**Protein composition of mouse colon from a chemically induced colitis study (1 to 395 of 3163)**

Colon tissue was taken from male C57BL/6J mice that were sham-treated, given dextran sulfate sodium (DSS) to induce colitis, or given DSS together with a synthetic adduct of carnosine and 4-hydroxy-2-nonenal (CAR–HNE). CAR–HNE is proposed to slowly pass its reactive aldehyde to thiols and so activate the Nrf2 antioxidant pathway. The study thereby challenges the usual view of carnosine as a classical antioxidant or carbonyl quencher, proposing instead that it acts largely as a precursor of this signalling adduct. All three groups are combined here to describe what the whole colon contains, rather than how it changes.

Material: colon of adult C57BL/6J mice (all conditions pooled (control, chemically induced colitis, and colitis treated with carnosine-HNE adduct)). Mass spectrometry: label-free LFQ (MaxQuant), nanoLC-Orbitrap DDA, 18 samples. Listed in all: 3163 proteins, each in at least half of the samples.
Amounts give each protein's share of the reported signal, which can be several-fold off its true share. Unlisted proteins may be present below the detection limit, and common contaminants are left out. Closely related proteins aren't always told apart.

1. Actg1 Actin, cytoplasmic 2 — 8.3%
2. Acta2 Actin, aortic smooth muscle — 5.1%
3. Myh11 Myosin-11 — 3.5%
4. Alb Albumin — 2.8%
5. Flna Filamin-A — 2.5%
6. H4c1 Histone H4 — 1.8%
7. Tagln Transgelin — 1.6%
8. Des Desmin — 1.5%
9. H2bc18 Histone H2B type 2-B — 1.4%
10. Tpm1 Tpm1 protein — 1.3%
11. Krt8 Keratin, type II cytoskeletal 8 — 1.2%
12. Hist2h2aa1/H2ac20 Histone H2A type 2-A — 1.1%
13. Agr2 Anterior gradient protein 2 homolog — 1%
14. Cnn1 Calponin-1 — 0.97%
15. Hbb-b1 Hemoglobin subunit beta-1 — 0.94%
16. Gapdh Glyceraldehyde-3-phosphate dehydrogenase — 0.79%
17. Eef1a1 Elongation factor 1-alpha 1 — 0.76%
18. Atp5f1b ATP synthase F(1) complex catalytic subunit beta, mitochondrial — 0.67%
19. H3c2 Histone H3.2 — 0.66%
20. Clca1 Calcium-activated chloride channel regulator 1 — 0.66%
21. Tubb4b Tubulin beta-4B chain — 0.63%
22. Ppia Peptidyl-prolyl cis-trans isomerase A — 0.61%
23. Myh9 Myosin-9 — 0.55%
24. Tf Serotransferrin — 0.55%
25. Muc2 Mucin-2 — 0.54%
26. Hspa8 Heat shock cognate 71 kDa protein — 0.54%
27. Fcgbp Mucin-2 — 0.52%
28. Hba Hemoglobin subunit alpha — 0.5%
29. Lgals4 Galectin-4 — 0.5%
30. Slc25a5 ADP/ATP translocase 2 — 0.47%
31. Eno1 Alpha-enolase — 0.47%
32. Actc1 Actin, alpha cardiac muscle 1 — 0.47%
33. Atp5f1a ATP synthase F(1) complex subunit alpha, mitochondrial — 0.47%
34. Tuba1b Tubulin alpha-1B chain — 0.44%
35. Pdia3 Protein disulfide-isomerase A3 — 0.43%
36. Eef2 Elongation factor 2 — 0.42%
37. Hspa5 Endoplasmic reticulum chaperone BiP — 0.42%
38. Pkm Pyruvate kinase PKM — 0.41%
39. Actn1 F-actin cross-linking protein — 0.39%
40. Csrp1 Cysteine and glycine-rich protein 1 — 0.39%
41. H1-3 Histone H1.3 — 0.37%
42. Hsp90b1 Endoplasmin — 0.37%
43. Tln1 Talin-1 — 0.37%
44. Anxa2 Annexin A2 — 0.36%
45. Hsp90ab1 Heat shock protein HSP 90-beta — 0.35%
46. Col6a3 Collagen alpha-3(VI) chain — 0.34%
47. Vcl Vinculin — 0.34%
48. Atp1a1 Sodium/potassium-transporting ATPase subunit alpha-1 — 0.32%
49. Ldha L-lactate dehydrogenase A chain — 0.31%
50. Ckmt1 Creatine kinase U-type, mitochondrial — 0.3%
51. Tkt Transketolase — 0.3%
52. Aldoa Fructose-bisphosphate aldolase A — 0.29%
53. Fn1 Fibronectin — 0.29%
54. Ckb Creatine kinase B-type — 0.28%
55. Dstn Destrin — 0.28%
56. Flnc Filamin-C — 0.28%
57. P4hb Protein disulfide-isomerase — 0.27%
58. Cltc Clathrin heavy chain 1 — 0.26%
59. Pgk1 Phosphoglycerate kinase 1 — 0.25%
60. Mdh2 Malate dehydrogenase, mitochondrial — 0.25%
61. Vim Vimentin — 0.23%
62. Cfl1 Cofilin-1 — 0.23%
63. Lmna Prelamin-A/C — 0.23%
64. Hist1h2ap/Hist1h2ao/Hist1h2an/… Histone H2A type 1-P — 0.22%
65. Hspb1 Heat shock protein beta-1 — 0.22%
66. Ywhaz 14-3-3 protein zeta/delta — 0.22%
67. Tpi1 Triosephosphate isomerase — 0.22%
68. Fhl1 Four and a half LIM domains protein 1 — 0.21%
69. Plec Plectin — 0.21%
70. Myl9 Myosin regulatory light polypeptide 9 — 0.2%
71. Zg16 Zymogen granule membrane protein 16 — 0.2%
72. Myl6 Myosin light polypeptide 6 — 0.2%
73. Calr Calreticulin — 0.2%
74. Hpx Hemopexin — 0.2%
75. Anxa1 Annexin A1 — 0.19%
76. Vcp Transitional endoplasmic reticulum ATPase — 0.19%
77. Itgb4 Integrin beta-4 — 0.18%
78. Pfn1 Profilin-1 — 0.18%
79. Fgb Fibrinogen beta chain — 0.18%
80. Hspg2 Basement membrane-specific heparan sulfate proteoglycan core protein — 0.18%
81. Aldh2 Aldehyde dehydrogenase, mitochondrial — 0.17%
82. Flnb Filamin-B — 0.17%
83. Gdi2 Rab GDP dissociation inhibitor beta — 0.17%
84. Aco2 Aconitate hydratase, mitochondrial — 0.17%
85. Gpi Glucose-6-phosphate isomerase — 0.16%
86. Ahnak AHNAK nucleoprotein — 0.16%
87. Rps27a/Ubb/Ubc Ubiquitin-ribosomal protein eS31 fusion protein — 0.16%
88. Hspd1 60 kDa heat shock protein, mitochondrial — 0.16%
89. Serpina3k Serine protease inhibitor A3K — 0.16%
90. Hbb-b2 Hemoglobin subunit beta-2 — 0.16%
91. Gfpt1 Glutamine--fructose-6-phosphate aminotransferase [isomerizing] 1 — 0.15%
92. Cald1 Caldesmon 1 — 0.15%
93. Igha Immunoglobulin heavy constant alpha — 0.15%
94. S100a9 Protein S100-A9 — 0.15%
95. Prdx1 Peroxiredoxin-1 — 0.15%
96. Mptx1 Mucosal pentraxin — 0.15%
97. Sptan1 Spectrin alpha chain, non-erythrocytic 1 — 0.15%
98. C3 Complement C3 — 0.15%
99. Adh1 Alcohol dehydrogenase 1 — 0.15%
100. Gstm1 Glutathione S-transferase Mu 1 — 0.14%
101. Ca2 Carbonic anhydrase 2 — 0.14%
102. Cap1 Adenylyl cyclase-associated protein 1 — 0.14%
103. Ca1 Carbonic anhydrase 1 — 0.14%
104. Dync1h1 Cytoplasmic dynein 1 heavy chain 1 — 0.14%
105. Cs Citrate synthase, mitochondrial — 0.14%
106. Retnlb Resistin-like beta — 0.14%
107. Iqgap1 Ras GTPase-activating-like protein IQGAP1 — 0.13%
108. Serpina1c Alpha-1-antitrypsin 1-3 — 0.13%
109. Actn4 Alpha-actinin-4 — 0.13%
110. Sptbn1 Spectrin beta chain, non-erythrocytic 1 — 0.13%
111. Anxa6 Annexin — 0.13%
112. Msn Moesin — 0.13%
113. Slc25a3 Solute carrier family 25 member 3 — 0.13%
114. Gm20390 Nucleoside diphosphate kinase — 0.12%
115. Mylk Myosin light chain kinase, smooth muscle — 0.12%
116. Uqcrc2 Cytochrome b-c1 complex subunit 2, mitochondrial — 0.12%
117. Fga Fibrinogen alpha chain — 0.12%
118. Gstp1 Glutathione S-transferase P 1 — 0.12%
119. Uba1 Ubiquitin-like modifier-activating enzyme 1 — 0.12%
120. Prdx6 Peroxiredoxin-6 — 0.12%
121. Nans N-acetylneuraminate-9-phosphate synthase — 0.11%
122. Fgg Fibrinogen gamma chain — 0.11%
123. Lpp Lipoma-preferred partner homolog — 0.11%
124. Hnrnpa2b1 Heterogeneous nuclear ribonucleoproteins A2/B1 — 0.11%
125. Wdr1 WD repeat-containing protein 1 — 0.11%
126. Hadha Trifunctional enzyme subunit alpha, mitochondrial — 0.11%
127. Selenbp1/Selenbp2 Methanethiol oxidase — 0.11%
128. Anxa5 Annexin A5 — 0.11%
129. Uqcrc1 Cytochrome b-c1 complex subunit 1, mitochondrial — 0.11%
130. Gsn Gelsolin — 0.11%
131. Mdh1 Malate dehydrogenase, cytoplasmic — 0.11%
132. Fasn Fatty acid synthase — 0.11%
133. Pdia4 Protein disulfide-isomerase A4 — 0.11%
134. Sqor Sulfide:quinone oxidoreductase, mitochondrial — 0.11%
135. Pgm5 Phosphoglucomutase-like protein 5 — 0.11%
136. Synm Synemin — 0.11%
137. Pdia6 Protein disulfide-isomerase A6 — 0.11%
138. Col6a1 Collagen alpha-1(VI) chain — 0.11%
139. Tgm2 Protein-glutamine gamma-glutamyltransferase 2 — 0.1%
140. Rack1 Small ribosomal subunit protein RACK1 — 0.1%
141. Eif4a1 Eukaryotic initiation factor 4A-I — 0.1%
142. Aldh1b1 Aldehyde dehydrogenase X, mitochondrial — 0.1%
143. Rpsa Small ribosomal subunit protein uS2 — 0.1%
144. Tnc Tenascin — 0.1%
145. Tagln2 Transgelin-2 — 0.1%
146. Rpl4 Large ribosomal subunit protein uL4 — 0.1%
147. H3-5/H3-3a Histone H3.3C — 0.1%
148. Lgals1 Galectin-1 — 0.1%
149. Vil1 Villin-1 — 0.1%
150. Hnrnpa3 Heterogeneous nuclear ribonucleoprotein A3 — 0.099%
151. Arf1 ADP-ribosylation factor 1 — 0.098%
152. Myh14 Myosin-14 — 0.098%
153. Pzp Pregnancy zone protein — 0.097%
154. Mvp Major vault protein — 0.097%
155. Rps3 Small ribosomal subunit protein uS3 — 0.096%
156. Pgam1 Phosphoglycerate mutase 1 — 0.096%
157. H1-4 Histone H1.4 — 0.096%
158. Atp1b1 Sodium/potassium-transporting ATPase subunit beta-1 — 0.096%
159. Arhgdia Rho GDP-dissociation inhibitor 1 — 0.094%
160. Hmgb1 High mobility group protein B1 — 0.093%
161. Txndc5 Thioredoxin domain-containing protein 5 — 0.093%
162. Gmds GDP-mannose 4,6 dehydratase — 0.092%
163. Cmpk1 UMP-CMP kinase — 0.092%
164. Copa Coatomer subunit alpha — 0.091%
165. Anxa4 Annexin A4 — 0.091%
166. Rpn1 Dolichyl-diphosphooligosaccharide--protein glycosyltransferase subunit 1 — 0.09%
167. Rps8 Small ribosomal subunit protein eS8 — 0.09%
168. Serpinb1a Leukocyte elastase inhibitor A — 0.088%
169. Acly ATP-citrate synthase — 0.088%
170. Lcp1 Plastin-2 — 0.088%
171. Pgd 6-phosphogluconate dehydrogenase, decarboxylating — 0.088%
172. Epcam Epithelial cell adhesion molecule — 0.088%
173. Atp5po ATP synthase peripheral stalk subunit OSCP, mitochondrial — 0.087%
174. Vdac1 Non-selective voltage-gated ion channel VDAC1 — 0.086%
175. Hspa9 Stress-70 protein, mitochondrial — 0.086%
176. Col6a2 Collagen alpha-2(VI) chain — 0.085%
177. Hsp90aa1 Heat shock protein HSP 90-alpha — 0.085%
178. Sdha Succinate dehydrogenase [ubiquinone] flavoprotein subunit, mitochondrial — 0.085%
179. Rps3a Small ribosomal subunit protein eS1 — 0.085%
180. Ppib Peptidyl-prolyl cis-trans isomerase B — 0.085%
181. Eef1g Elongation factor 1-gamma — 0.084%
182. Prg2 Bone marrow proteoglycan — 0.083%
183. Rps4x Small ribosomal subunit protein eS4 — 0.083%
184. Txn Thioredoxin — 0.082%
185. Epx Eosinophil peroxidase — 0.081%
186. Coro1c Coronin-1C — 0.081%
187. Hnrnpu Heterogeneous nuclear ribonucleoprotein U — 0.08%
188. Dpysl2 Dihydropyrimidinase-related protein 2 — 0.08%
189. Rpl3 Large ribosomal subunit protein uL3 — 0.079%
190. Anxa3 Annexin A3 — 0.079%
191. Mtco2 Cytochrome c oxidase subunit 2 — 0.079%
192. Serpinb6 Serpin B6 — 0.078%
193. Scin Scinderin — 0.077%
194. Pdxdc1 Pyridoxal-dependent decarboxylase domain-containing protein 1 — 0.077%
195. Acat1 Acetyl-CoA acetyltransferase, mitochondrial — 0.076%
196. Actr3 Actin-related protein 3 — 0.076%
197. Glud1 Glutamate dehydrogenase 1, mitochondrial — 0.075%
198. Ctnna1 Catenin alpha-1 — 0.075%
199. Ighg1 Immunoglobulin heavy constant gamma 1 (G1m marker) — 0.074%
200. Rrbp1 Ribosome-binding protein 1 — 0.073%
201. Sod1 Superoxide dismutase [Cu-Zn] — 0.073%
202. Tpm3 Tropomyosin 3, gamma — 0.073%
203. Rpl6 Large ribosomal subunit protein eL6 — 0.073%
204. Rpl7a Large ribosomal subunit protein eL8 — 0.072%
205. Got2 Aspartate aminotransferase, mitochondrial — 0.072%
206. Cdh17 Cadherin-17 — 0.072%
207. Ehd2 EH domain-containing protein 2 — 0.072%
208. Rpl5 Large ribosomal subunit protein uL18 — 0.072%
209. Lgals6 Galectin-6 — 0.071%
210. Ptbp1 Polypyrimidine tract-binding protein 1 — 0.07%
211. Vdac2 Non-selective voltage-gated ion channel VDAC2 — 0.069%
212. Fbn1 Fibrillin-1 — 0.069%
213. H1-5 Histone H1.5 — 0.069%
214. Cox4i1 Cytochrome c oxidase subunit 4 isoform 1, mitochondrial — 0.069%
215. Atp2a3 Sarcoplasmic/endoplasmic reticulum calcium ATPase 3 — 0.069%
216. Hp Haptoglobin — 0.069%
217. H3c1 Histone H3.1 — 0.068%
218. Pygb Glycogen phosphorylase, brain form — 0.068%
219. Actbl2 Beta-actin-like protein 2 — 0.068%
220. Lum Lumican — 0.067%
221. Itgb1 Integrin beta-1 — 0.067%
222. H1-2 Histone H1.2 — 0.067%
223. Lgals3 Galectin-3 — 0.066%
224. Rps7 Small ribosomal subunit protein eS7 — 0.066%
225. Tubb5 Tubulin beta-5 chain — 0.065%
226. Hnrnpk Heterogeneous nuclear ribonucleoprotein K — 0.065%
227. Actb Actin, cytoplasmic 1 — 0.065%
228. Taldo1 Transaldolase — 0.064%
229. Ogdh 2-oxoglutarate dehydrogenase complex component E1 — 0.064%
230. Hmgcs2 Hydroxymethylglutaryl-CoA synthase, mitochondrial — 0.064%
231. Pebp1 Phosphatidylethanolamine-binding protein 1 — 0.064%
232. Rps2 Small ribosomal subunit protein uS5 — 0.063%
233. Igkc Immunoglobulin kappa constant — 0.063%
234. Rps18 Small ribosomal subunit protein uS13 — 0.063%
235. Gne Bifunctional UDP-N-acetylglucosamine 2-epimerase/N-acetylmannosamine kinase — 0.062%
236. Rpl18 Large ribosomal subunit protein eL18 — 0.062%
237. Ncl Nucleolin — 0.061%
238. Ganab Neutral alpha-glucosidase AB — 0.061%
239. Copg1 Coatomer subunit gamma-1 — 0.061%
240. Idh1 Isocitrate dehydrogenase [NADP] cytoplasmic — 0.061%
241. Hnrnpl Heterogeneous nuclear ribonucleoprotein L — 0.061%
242. Aoc3 Amine oxidase [copper-containing] 3 — 0.06%
243. Rpl7 Large ribosomal subunit protein uL30 — 0.06%
244. Ppa1 Inorganic pyrophosphatase — 0.06%
245. Snd1 Staphylococcal nuclease domain-containing protein 1 — 0.06%
246. Ywhae 14-3-3 protein epsilon — 0.06%
247. Maoa Amine oxidase [flavin-containing] A — 0.059%
248. Ran GTP-binding nuclear protein Ran — 0.059%
249. Ahcy Adenosylhomocysteinase — 0.059%
250. Pcbp1 Poly(rC)-binding protein 1 — 0.059%
251. Rpl13 Large ribosomal subunit protein eL13 — 0.059%
252. Esd S-formylglutathione hydrolase — 0.057%
253. Fermt2 Fermitin family homolog 2 — 0.057%
254. Pabpc1 Polyadenylate-binding protein 1 — 0.057%
255. Rplp0 Large ribosomal subunit protein uL10 — 0.057%
256. Prdx2 Peroxiredoxin-2 — 0.056%
257. Hyou1 Hypoxia up-regulated protein 1 — 0.056%
258. Etfa Electron transfer flavoprotein subunit alpha, mitochondrial — 0.056%
259. Rpn2 Dolichyl-diphosphooligosaccharide--protein glycosyltransferase subunit 2 — 0.056%
260. Postn Periostin — 0.056%
261. Lamc1 Laminin subunit gamma-1 — 0.056%
262. Cp Ceruloplasmin — 0.056%
263. Copb1 Coatomer subunit beta — 0.056%
264. Arpc1b Actin-related protein 2/3 complex subunit 1B — 0.056%
265. Ddost Dolichyl-diphosphooligosaccharide--protein glycosyltransferase 48 kDa subunit — 0.055%
266. Rpl12 Large ribosomal subunit protein uL11 — 0.055%
267. Eif5a Eukaryotic translation initiation factor 5A-1 — 0.055%
268. Ppp1cb Serine/threonine-protein phosphatase PP1-beta catalytic subunit — 0.055%
269. Hadhb Trifunctional enzyme subunit beta, mitochondrial — 0.055%
270. Anxa11 Annexin A11 — 0.054%
271. Atic Bifunctional purine biosynthesis protein ATIC — 0.054%
272. Rps5 Small ribosomal subunit protein uS7 — 0.054%
273. Rpl15 Large ribosomal subunit protein eL15 — 0.054%
274. Ywhaq 14-3-3 protein theta — 0.054%
275. Rab1a small monomeric GTPase — 0.054%
276. Gnb2 Guanine nucleotide-binding protein G(I)/G(S)/G(T) subunit beta-2 — 0.054%
277. Hk1 Hexokinase-1 — 0.053%
278. Aspn Asporin — 0.053%
279. Idh2 Isocitrate dehydrogenase [NADP], mitochondrial — 0.053%
280. Atp5pd ATP synthase peripheral stalk subunit d, mitochondrial — 0.053%
281. Prdx5 Peroxiredoxin-5, mitochondrial — 0.053%
282. Atp2a2 Sarcoplasmic/endoplasmic reticulum calcium ATPase 2 — 0.053%
283. Rps17 Small ribosomal subunit protein eS17 — 0.053%
284. Ndufs1 NADH-ubiquinone oxidoreductase 75 kDa subunit, mitochondrial — 0.052%
285. Canx Calnexin — 0.052%
286. Rpl10a Large ribosomal subunit protein uL1 — 0.052%
287. Copb2 Coatomer subunit beta' — 0.052%
288. Cct2 T-complex protein 1 subunit beta — 0.052%
289. Gsto1 Glutathione S-transferase omega-1 — 0.052%
290. Rpl8 Large ribosomal subunit protein uL2 — 0.052%
291. Hspa4 Heat shock 70 kDa protein 4 — 0.052%
292. Pdlim7 PDZ and LIM domain protein 7 — 0.051%
293. Phb1 Prohibitin 1 — 0.051%
294. Smtn Smoothelin — 0.051%
295. Rps13 Small ribosomal subunit protein uS15 — 0.051%
296. Rps16 Small ribosomal subunit protein uS9 — 0.051%
297. Rpl10/Rpl10l Large ribosomal subunit protein uL16 — 0.051%
298. Rps6 Small ribosomal subunit protein eS6 — 0.05%
299. Ahsg Alpha-2-HS-glycoprotein — 0.05%
300. Rpl23 Large ribosomal subunit protein uL14 — 0.05%
301. Rps9 Small ribosomal subunit protein uS4 — 0.05%
302. Synpo2 Synaptopodin-2 — 0.05%
303. Coro1a Coronin-1A — 0.05%
304. Ywhab 14-3-3 protein beta/alpha — 0.049%
305. Actr2 Actin-related protein 2 — 0.049%
306. Atp5pb ATP synthase peripheral stalk subunit b, mitochondrial — 0.049%
307. Acads Short-chain specific acyl-CoA dehydrogenase, mitochondrial — 0.049%
308. Akr1b1 Aldo-keto reductase family 1 member B1 — 0.049%
309. Acsf2 Medium-chain acyl-CoA ligase ACSF2, mitochondrial — 0.049%
310. Ethe1 Persulfide dioxygenase ETHE1, mitochondrial — 0.048%
311. Pdlim3 PDZ and LIM domain protein 3 — 0.048%
312. Hdlbp Vigilin — 0.047%
313. Hadh Hydroxyacyl-coenzyme A dehydrogenase, mitochondrial — 0.047%
314. Hnrnpf Heterogeneous nuclear ribonucleoprotein F — 0.047%
315. Npm1 Nucleophosmin — 0.047%
316. Cct3 T-complex protein 1 subunit gamma — 0.047%
317. Acaa2 3-ketoacyl-CoA thiolase, mitochondrial — 0.046%
318. Lmnb1 Lamin-B1 — 0.046%
319. Gale UDP-glucose 4-epimerase — 0.046%
320. Cyb5r3 NADH-cytochrome b5 reductase 3 — 0.046%
321. Rnh1 Ribonuclease inhibitor — 0.046%
322. Ddx5 Probable ATP-dependent RNA helicase DDX5 — 0.046%
323. Ppp2r1a Serine/threonine-protein phosphatase 2A 65 kDa regulatory subunit A alpha isoform — 0.046%
324. Plg Plasminogen — 0.046%
325. Akr1a1 Aldo-keto reductase family 1 member A1 — 0.046%
326. Cavin1 Caveolae-associated protein 1 — 0.046%
327. Bgn Biglycan — 0.045%
328. Rpl27a Large ribosomal subunit protein uL15 — 0.045%
329. Phb2 Prohibitin-2 — 0.045%
330. Fam3d Protein FAM3D — 0.045%
331. Ezr Ezrin — 0.045%
332. Lrrc59 Leucine-rich repeat-containing protein 59 — 0.044%
333. Palld Palladin — 0.044%
334. Fh Fumarate hydratase, mitochondrial — 0.044%
335. Tufm Elongation factor Tu, mitochondrial — 0.044%
336. Uggt1 UDP-glucose:glycoprotein glucosyltransferase 1 — 0.044%
337. Hmgb2 High mobility group protein B2 — 0.044%
338. Rhoa Transforming protein RhoA — 0.044%
339. Rpl22 Large ribosomal subunit protein eL22 — 0.043%
340. Cycs Cytochrome c, somatic — 0.043%
341. Hspe1 10 kDa heat shock protein, mitochondrial — 0.043%
342. Rps11 Small ribosomal subunit protein uS17 — 0.043%
343. Col12a1 Collagen alpha-1(XII) chain — 0.043%
344. Dcn Decorin — 0.043%
345. Clic1 Chloride intracellular channel protein 1 — 0.043%
346. Rps12 Small ribosomal subunit protein eS12 — 0.043%
347. Hint1 Adenosine 5'-monophosphoramidase HINT1 — 0.042%
348. Nid1 Nidogen-1 — 0.042%
349. Pdcd6ip Programmed cell death 6-interacting protein — 0.041%
350. Capzb F-actin-capping protein subunit beta — 0.041%
351. Itih4 Inter alpha-trypsin inhibitor, heavy chain 4 — 0.041%
352. Gnai2 Guanine nucleotide-binding protein G(i) subunit alpha-2 — 0.041%
353. Tns1 Tensin-1 — 0.041%
354. Itih3 Inter-alpha-trypsin inhibitor heavy chain H3 — 0.041%
355. Pfkp ATP-dependent 6-phosphofructokinase, platelet type — 0.041%
356. Gsr Glutathione reductase, mitochondrial — 0.041%
357. Dld Dihydrolipoyl dehydrogenase, mitochondrial — 0.04%
358. Rpl30 Large ribosomal subunit protein eL30 — 0.04%
359. Etfb Electron transfer flavoprotein subunit beta — 0.04%
360. Hnrnpm Heterogeneous nuclear ribonucleoprotein M — 0.04%
361. Jup Junction plakoglobin — 0.04%
362. Ndufa9 NADH dehydrogenase [ubiquinone] 1 alpha subcomplex subunit 9, mitochondrial — 0.039%
363. Ddx39b Spliceosome RNA helicase Ddx39b — 0.039%
364. Ear3 Eosinophil cationic-type ribonuclease 3 — 0.039%
365. Cct6a T-complex protein 1 subunit zeta — 0.039%
366. Arpc2 Actin-related protein 2/3 complex subunit 2 — 0.039%
367. Cct7 T-complex protein 1 subunit eta — 0.038%
368. Oat Ornithine aminotransferase, mitochondrial — 0.038%
369. Macroh2a1 Core histone macro-H2A.1 — 0.038%
370. Rps19 Small ribosomal subunit protein eS19 — 0.038%
371. Rps14 Small ribosomal subunit protein uS11 — 0.038%
372. Rps15a Small ribosomal subunit protein uS8 — 0.038%
373. Rab6a/Rab6b Ras-related protein Rab-6A — 0.038%
374. Idh3a Isocitrate dehydrogenase [NAD] subunit alpha, mitochondrial — 0.038%
375. Rpl17 Large ribosomal subunit protein uL22 — 0.037%
376. Hspa1a Heat shock 70 kDa protein 1A — 0.037%
377. Tes Testin — 0.037%
378. H1-1 Histone H1.1 — 0.037%
379. Ugp2 UTP--glucose-1-phosphate uridylyltransferase — 0.037%
380. Kpnb1 Importin subunit beta-1 — 0.037%
381. Dsp Desmoplakin — 0.037%
382. Rpl11 Large ribosomal subunit protein uL5 — 0.036%
383. Slc25a4 ADP/ATP translocase 1 — 0.036%
384. Ilk Scaffold protein ILK — 0.036%
385. Tcp1 T-complex protein 1 subunit alpha — 0.036%
386. Atp5f1c ATP synthase F(1) complex subunit gamma, mitochondrial — 0.036%
387. Park7 Parkinson disease protein 7 homolog — 0.036%
388. Cyc1 Cytochrome c1, heme protein, mitochondrial — 0.036%
389. Cct4 T-complex protein 1 subunit delta — 0.036%
390. Cct8 T-complex protein 1 subunit theta — 0.036%
391. Lta4h Leukotriene A-4 hydrolase — 0.036%
392. Kng1 Kininogen-1 — 0.035%
393. Acadl Long-chain specific acyl-CoA dehydrogenase, mitochondrial — 0.035%
394. Rpl27 Large ribosomal subunit protein eL27 — 0.035%
395. Rpl14 Large ribosomal subunit protein eL14 — 0.035%

Values are each protein's share of the total protein signal, not absolute amounts. Smooth-muscle proteins such as aortic smooth muscle actin, myosin-11, desmin, calponin-1 and transgelin rank near the top, reflecting the muscular wall of the whole colon. Goblet-cell and epithelial products, including mucin-2, Clca1, Agr2, galectin-4 and keratin 8, mark the mucosa. Albumin, serotransferrin and hemoglobin come largely from blood held in the tissue, and inflamed colitic samples are part of the pool.